PGD, 6-phosphogluconate dehydrogenase, decarboxylating in Macaca fascicularis

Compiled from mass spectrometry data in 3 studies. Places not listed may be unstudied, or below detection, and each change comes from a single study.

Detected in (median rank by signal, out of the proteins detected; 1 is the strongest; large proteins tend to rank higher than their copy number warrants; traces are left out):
- spinal cord: #390 of 5200 (1 study)
- cerebral cortex: #550 of 5300 (1 study)
- sperm: #330 of 1500 (1 study)

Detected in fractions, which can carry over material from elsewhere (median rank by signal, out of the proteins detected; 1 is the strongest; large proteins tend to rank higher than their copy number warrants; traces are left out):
- cerebral cortex, synaptosomes: #1000 of 7900 (1 study)

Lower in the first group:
- sperm of adult cynomolgus macaques; cryopreservation without AFP III vs fresh: 1.8x (n=3)